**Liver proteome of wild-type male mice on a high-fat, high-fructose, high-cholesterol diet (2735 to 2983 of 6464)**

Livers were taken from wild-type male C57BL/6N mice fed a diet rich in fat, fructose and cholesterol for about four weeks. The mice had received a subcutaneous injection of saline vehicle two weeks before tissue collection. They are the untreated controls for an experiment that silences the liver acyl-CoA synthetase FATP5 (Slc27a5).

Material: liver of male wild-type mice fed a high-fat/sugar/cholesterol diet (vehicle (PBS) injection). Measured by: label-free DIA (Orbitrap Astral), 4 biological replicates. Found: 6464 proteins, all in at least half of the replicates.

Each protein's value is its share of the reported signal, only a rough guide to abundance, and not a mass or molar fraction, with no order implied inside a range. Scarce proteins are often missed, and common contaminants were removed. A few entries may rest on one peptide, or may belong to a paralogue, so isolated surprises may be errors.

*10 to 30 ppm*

- Abhd6
- Acsl6
- Acyp1
- Ada
- Add1
- Ado
- Afm
- Ahcyl1
- Akr1b8
- Ampd2
- Aox2
- Ap3m1
- Apol9a
- Arfip1
- Armc1
- Armc10
- Atp5if1
- Atp6v0a1
- Basp1
- Bax
- Bccip
- Bet1
- Bin1
- Camk2d
- Casp6
- Casp7
- Ccdc93
- Cd5l
- Cdh1
- Cep350
- Chchd4
- Chmp1a
- Ckap5
- Commd3
- Cops5
- Copz2
- Cox7a2l
- Ctbp1
- Cyp4f13
- Cyp7a1
- Dctpp1
- Ddx42
- Def6
- Dennd10
- Diablo
- Dnajb1
- Dnajb4
- Dpm3
- Dpy30
- Dr1
- Dusp23
- Dync1li2
- Ebpl
- Edc4
- Eif2b2
- Eif2d
- Eif4ebp2
- Elac2
- Emc10
- Emc3
- Enpp3
- Ensa
- Erg28
- Ermp1
- F12
- Faf1
- Fam107b
- Fam114a1
- Farp2
- Fermt3
- Fes
- Fndc3a
- FRRS1
- Galns
- Gfpt1
- Gigyf2
- Gnaq
- Golga5
- Golgb1
- Golim4
- Golph3
- Gosr2
- Gpat3
- Grb14
- Gstp3
- Gyg1
- H2ac21
- Hectd1
- Hexa
- Hgs
- Hmgb3
- Hmgcs1
- Hmgn2
- Hnrnpll
- Ifi211
- Ifit3
- Igkv17-127
- Igkv6-23
- Ilf2
- Isoc2b
- Jak1
- Lamtor4
- Lamtor5
- Lars2
- Lbr
- Lnpk
- Lsm12
- Lsr
- Lzic
- Macf1
- Map2k4
- Mapk14
- Mcat
- Miga2
- Mipep
- Mlxipl
- Mocos
- Mprip
- Mrpl13
- Mrpl21
- Mrpl22
- Mrpl23
- Mrpl27
- Mrpl4
- Mrpl44
- Mrps21
- Mrps25
- Mtfr1l
- Mtif2
- Naa10
- Nat8
- Nck1
- Nckap5l
- Ncstn
- Ndufa1
- Nek7
- Ngly1
- Nherf2
- Niban1
- Nid2
- Nme3
- Nr3c1
- Nsun4
- Nt5c3b
- Nubp2
- Nudt8
- Nup155
- Oas3
- Odr4
- Osbpl1a
- Osgep
- P2rx4
- Pde12
- Pelo
- Pex11b
- Pex3
- Pgam5
- Pigs
- Pin4
- Pir
- Pnkp
- Ppil1
- Prcp
- Prkaa2
- Prkag1
- Prxl2b
- Psme4
- Pvalb
- Q6PIU9 (Uncharacterized protein FLJ45252 homolog)
- Rab21
- Rab35
- Rab39a
- Rab4a
- Rab5if
- Rabac1
- Rabif
- Rcc2
- Rhot2
- Rnf114
- Rnps1
- Rpe
- Sae1
- Scamp1
- Scamp4
- Scrib
- Sdf2
- Serpinb9
- Sfxn3
- Sh3glb1
- Sigmar1
- Slc33a1
- Slc6a12
- Smap1
- Smarcc2
- Smu1
- Snrnp40
- Snrpb2
- Snrpe
- Sorbs3
- Spart
- Spryd4
- Srr
- Srrm1
- Srsf11
- Stab2
- Stat5b
- Stmn1
- Stx5
- Stxbp3
- Supt16h
- Supv3l1
- Tap2
- Tat
- Tbc1d32
- Tbc1d8b
- Tcf25
- Thop1
- Tm7sf2
- Tmed2
- Tmem120a
- Tmem258
- Trim14
- Trip12
- Trir
- Tspan31
- Tstd3
- Twf2
- Uap1
- Ube2b
- Ube2g2
- Ube2l6
- Ube2v2
- Ube4a
- Ubtf
- Ubxn4
- Uros
- Usp15
- Vamp5
- Vcpip1
- Vmac
- Vps11
- Vps13c
- Washc2
- Yap1
- Yipf4
- Zbtb8os
- Zc3h14
- Zfand6
- Zpr1